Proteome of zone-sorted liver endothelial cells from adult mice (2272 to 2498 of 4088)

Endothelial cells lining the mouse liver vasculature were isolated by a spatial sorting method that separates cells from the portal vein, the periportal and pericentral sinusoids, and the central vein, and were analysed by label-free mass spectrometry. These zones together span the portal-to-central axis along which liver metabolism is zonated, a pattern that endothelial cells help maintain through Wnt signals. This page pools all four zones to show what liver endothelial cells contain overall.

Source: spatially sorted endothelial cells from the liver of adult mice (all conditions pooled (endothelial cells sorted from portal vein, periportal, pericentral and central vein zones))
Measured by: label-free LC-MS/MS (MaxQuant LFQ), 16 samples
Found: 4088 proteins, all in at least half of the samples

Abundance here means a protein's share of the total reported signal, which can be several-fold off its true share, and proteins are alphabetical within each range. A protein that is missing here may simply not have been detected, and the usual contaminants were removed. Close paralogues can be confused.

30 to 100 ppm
ATP-binding cassette sub-family F member 3 (Abcf3); Broad substrate specificity ATP-binding cassette transporter ABCG2 (Abcg2); Lysophosphatidylserine lipase ABHD12 (Abhd12); Monoacylglycerol lipase ABHD6 (Abhd6); Lysophosphatidic acid phosphatase type 6 (Acp6); Adenylate cyclase type 4 (Adcy4); Adhesion G protein-coupled receptor E5 (Adgre5); Activity-dependent neuroprotector homeobox protein (Adnp); Proteasomal ubiquitin receptor ADRM1 (Adrm1); Alkyldihydroxyacetonephosphate synthase, peroxisomal (Agps); A-kinase anchor protein 8 (Akap8); Anaphase-promoting complex subunit 2 (Anapc2); Anaphase-promoting complex subunit 5 (Anapc5); Anoctamin-10 (Ano10); MICOS complex subunit Mic27 (Apool); ADP-ribosylation factor 4 (Arf4); ADP-ribosylation factor GTPase-activating protein 3 (Arfgap3); Rho GTPase-activating protein 26 (Arhgap26); Rho GTPase-activating protein 27 (Arhgap27); AT-rich interactive domain-containing protein 1B (Arid1b); Armadillo repeat-containing protein 10 (Armc10); Actin-related protein 2/3 complex subunit 5-like protein (Arpc5l); Arpin (Arpin); Neutral ceramidase (Asah2); Aspartyl/asparaginyl beta-hydroxylase (Asph); ATPase family AAA domain-containing protein 3A (Atad3a); Autophagy protein 5 (Atg5); Atlastin-2 (Atl2).
V-type proton ATPase 116 kDa subunit a 2 (Atp6v0a2); V-type proton ATPase subunit D (Atp6v1d); BRISC and BRCA1-A complex member 2 (Babam2); Myc box-dependent-interacting protein 1 (Bin1); Bromodomain-containing protein 4 (Brd4); Biotinidase (Btd); Complement C1q tumor necrosis factor-related protein 1 (C1qtnf1); Caspase-7 (Casp7); Carbonyl reductase [NADPH] 3 (Cbr3); Chromobox protein homolog 1 (Cbx1); Vacuolar fusion protein CCZ1 homolog (Ccz1); CD81 antigen (Cd81); Serine/threonine-protein kinase MRCK alpha (Cdc42bpa); CDP-diacylglycerol--inositol 3-phosphatidyltransferase (Cdipt); Cyclin-dependent kinase 11B (Cdk11b); CDK5 regulatory subunit-associated protein 3 (Cdk5rap3); Carboxylesterase 1D (Ces1d); Charged multivesicular body protein 5 (Chmp5); ATP-dependent clpX-like chaperone, mitochondrial (Clpx); CKLF-like MARVEL transmembrane domain-containing protein 8 (Cmtm8); Connector enhancer of kinase suppressor of ras 3 (Cnksr3); Protein canopy homolog 2 (Cnpy2); Protein canopy homolog 3 (Cnpy3); Conserved oligomeric Golgi complex subunit 3 (Cog3); Conserved oligomeric Golgi complex subunit 4 (Cog4); Conserved oligomeric Golgi complex subunit 5 (Cog5); Conserved oligomeric Golgi complex subunit 7 (Cog7); Cytochrome c oxidase subunit 6B1 (Cox6b1).
Casein kinase I isoform delta (Csnk1d); Casein kinase II subunit alpha' (Csnk2a2); RNA polymerase-associated protein CTR9 homolog (Ctr9); Death-associated protein kinase 2 (Dapk2); Dynactin subunit 3 (Dctn3); DDRGK domain-containing protein 1 (Ddrgk1); ATP-dependent RNA helicase DDX50 (Ddx50); Deoxyguanosine kinase, mitochondrial (Dguok); Exosome complex exonuclease RRP44 (Dis3); DIS3-like exonuclease 2 (Dis3l2); DNA (cytosine-5)-methyltransferase 1 (Dnmt1); Developmentally-regulated GTP-binding protein 1 (Drg1); Selenocysteine-specific elongation factor (Eefsec); Elongation factor-like GTPase 1 (Efl1); Peroxisomal bifunctional enzyme (Ehhadh); Eukaryotic translation initiation factor 1 (Eif1); Interferon-induced, double-stranded RNA-activated protein kinase (Eif2ak2); Eukaryotic translation initiation factor 3 subunit K (Eif3k); Eukaryotic translation initiation factor 4E (Eif4e); Eukaryotic translation initiation factor 6 (Eif6); ETS-related transcription factor Elf-1 (Elf1); Elongator complex protein 2 (Elp2); Glycerophosphocholine cholinephosphodiesterase ENPP6 (Enpp6); Enhancer of rudimentary homolog (Erh); Nuclease EXOG, mitochondrial (Exog); Prolyl endopeptidase FAP (Fap); FERRY endosomal RAB5 effector complex subunit 3 (Ferry3); Four and a half LIM domains protein 3 (Fhl3).
Formin-binding protein 1 (Fnbp1); Galactose mutarotase (Galm); Transcriptional repressor p66 alpha (Gatad2a); Non-lysosomal glucosylceramidase (Gba2); Guanylate-binding protein 6 (Gbp6); PDZ domain-containing protein GIPC1 (Gipc1); Mannose-1-phosphate guanylyltransferase regulatory subunit alpha (Gmppa); Golgin subfamily A member 4 (Golga4); GrpE protein homolog 1, mitochondrial (Grpel1); Glutathione synthetase (Gss); Very-long-chain (3R)-3-hydroxyacyl-CoA dehydratase 3 (Hacd3); Hematopoietic lineage cell-specific protein (Hcls1); HECT domain E3 ubiquitin protein ligase 4 (Hectd4); Protein HID1 (Hid1); Homeobox-containing protein 1 (Hmbox1); 10 kDa heat shock protein, mitochondrial (Hspe1); Hyccin (Hycc1); Immunoglobulin heavy constant mu (Ighm); Integrin-linked kinase-associated serine/threonine phosphatase 2C (Ilkap); 2-hydroxyacyl-CoA lyase 2 (Ilvbl); Inositol polyphosphate 5-phosphatase K (Inpp5k); Probable E3 ubiquitin-protein ligase IRF2BPL (Irf2bpl); Integrin alpha-V (Itgav); 3-ketodihydrosphingosine reductase (Kdsr); Kinesin-like protein KIF2A (Kif2a); Kynurenine--oxoglutarate transaminase 3 (Kyat3); Leucine-rich repeat flightless-interacting protein 2 (Lrrfip2); Luc7-like protein 3 (Luc7l3).
Acyl-protein thioesterase 2 (Lypla2); Protein mago nashi homolog 2 (Magohb/Magoh); Microtubule-associated protein 1B (Map1b); Mitogen-activated protein kinase kinase kinase 3 (Map3k3); Methyl-CpG-binding domain protein 1 (Mbd1); Methyl-CpG-binding domain protein 2 (Mbd2); Calcium uptake protein 2, mitochondrial (Micu2); Mitotic deacetylase associated SANT domain protein (Mideas); Misshapen-like kinase 1 (Mink1); DNA mismatch repair protein Msh2 (Msh2); DNA mismatch repair protein Msh6 (Msh6); Myotubularin (Mtm1); Phosphatidylinositol-3,5-bisphosphate 3-phosphatase MTMR3 (Mtmr3); Myotubularin-related protein 9 (Mtmr9); Myeloid-derived growth factor (Mydgf); N-alpha-acetyltransferase 25, NatB auxiliary subunit (Naa25); Protein NDRG3 (Ndrg3); Cytochrome c oxidase subunit NDUFA4 (Ndufa4); NADH dehydrogenase [ubiquinone] 1 beta subcomplex subunit 10 (Ndufb10); Negative elongation factor B (Nelfb); Nuclear factor 1 A-type (Nfia); Nucleolar protein 9 (Nop9); Nuclear respiratory factor 1 (Nrf1); 5'(3')-deoxyribonucleotidase, cytosolic type (Nt5c); Cytosolic 5'-nucleotidase 3A (Nt5c3a); Nucleoporin NUP188 (Nup188); Nuclear pore complex protein Nup85 (Nup85); Nucleoredoxin (Nxn).
OCIA domain-containing protein 1 (Ociad1); Oncostatin-M-specific receptor subunit beta (Osmr); Polyadenylate-binding protein-interacting protein 1 (Paip1); Protein mono-ADP-ribosyltransferase PARP3 (Parp3); Protocadherin-12 (Pcdh12); Programmed cell death protein 10 (Pdcd10); Programmed cell death protein 4 (Pdcd4); Pleckstrin homology-like domain family B member 1 (Phldb1); Pleckstrin homology domain-containing family F member 1 (Plekhf1); Protein O-glucosyltransferase 1 (Poglut1); Inorganic pyrophosphatase (Ppa1); Protein phosphatase 1A (Ppm1a); Tyrosine-protein phosphatase non-receptor type 11 (Ptpn11); Queuosine 5'-phosphate N-glycosylase/hydrolase (QNG1); Transcriptional regulator QRICH1 (Qrich1); Ras-related protein Rab-9A (Rab9a); Ras-related protein Ral-A (Rala); RNA-binding protein 12 (Rbm12); RNA-binding protein 15 (Rbm15); Retinol dehydrogenase 11 (Rdh11); RAB7A-interacting MON1-CCZ1 complex subunit 1 (Rimoc1); Large ribosomal subunit protein eL31 (Rpl31); Regulatory-associated protein of mTOR (Rptor); Protein S100-A10 (S100a10); SR-related and CTD-associated factor 4 (Scaf4); Secretory carrier-associated membrane protein 2 (Scamp2); Scavenger receptor class B member 1 (Scarb1); 45 kDa calcium-binding protein (Sdf4).
Alpha-2-antiplasmin (Serpinf2); SH3 domain-binding glutamic acid-rich-like protein 3 (Sh3bgrl3); Superkiller complex protein 8 (Skic8); Large neutral amino acids transporter small subunit 4 (Slc43a2); Choline transporter-like protein 1 (Slc44a1); Solute carrier organic anion transporter family member 2A1 (Slco2a1); SWI/SNF-related matrix-associated actin-dependent regulator of chromatin subfamily B member 1 (Smarcb1); SWI/SNF-related matrix-associated actin-dependent regulator of chromatin subfamily E member 1 (Smarce1); Sphingomyelin phosphodiesterase (Smpd1); Sphingomyelin phosphodiesterase 2 (Smpd2); Sorting nexin-33 (Snx33); Sorting nexin-4 (Snx4); Signal peptidase complex subunit 2 (Spcs2); Spermidine synthase (Srm); Serine/arginine repetitive matrix protein 1 (Srrm1); Signal transducing adapter molecule 1 (Stam); Signal transducing adapter molecule 2 (Stam2); Serine/threonine-protein kinase 24 (Stk24); Syntaxin-binding protein 5 (Stxbp5); Nesprin-2 (Syne2); Transforming acidic coiled-coil-containing protein 1 (Tacc1); Serine/threonine-protein kinase TAO1 (Taok1); TBC1 domain family member 17 (Tbc1d17); TBC1 domain family member 2B (Tbc1d2b); Mitochondrial import inner membrane translocase subunit TIM50 (Timm50); Transmembrane protein 205 (Tmem205); Methyltransferase like 7A1 (Tmt1a); Transportin-2 (Tnpo2).
Mitochondrial import receptor subunit TOM34 (Tomm34); Mitochondrial import receptor subunit TOM40 homolog (Tomm40); Torsin-1B (Tor1b); Trafficking protein particle complex subunit 10 (Trappc10); E3 ubiquitin-protein ligase TRIM32 (Trim32); E3 ubiquitin-protein ligase TRIM56 (Trim56); Transformation/transcription domain-associated protein (Trrap); Tetraspanin-9 (Tspan9); Tubulin beta-2B chain (Tubb2b); Tubulin gamma-1 chain (Tubg1/Tubg2); Alpha-taxilin (Txlna); Ubiquitin conjugation factor E4 B (Ube4b); E3 ubiquitin-protein ligase UBR2 (Ubr2); UBX domain-containing protein 1 (Ubxn1); UBX domain-containing protein 4 (Ubxn4); Ubiquitin carboxyl-terminal hydrolase 10 (Usp10); Ubiquitin carboxyl-terminal hydrolase 24 (Usp24); Vacuolar protein-sorting-associated protein 25 (Vps25); Vam6/Vps39-like protein (Vps39); Vacuolar protein sorting-associated protein 4A (Vps4a); Vacuolar protein sorting-associated protein 52 homolog (Vps52); Vacuolar protein sorting-associated protein 53 homolog (Vps53); WD repeat domain phosphoinositide-interacting protein 3 (Wdr45b); WD repeat-containing protein 7 (Wdr7); Exportin-T (Xpot); Y-box-binding protein 3 (Ybx3); Zinc finger CCCH domain-containing protein 18 (Zc3h18); Zinc finger protein-like 1 (Zfpl1).
Zinc finger MIZ domain-containing protein 1 (Zmiz1); DBIRD complex subunit ZNF326 (Znf326); Zinc finger protein 638 (Znf638).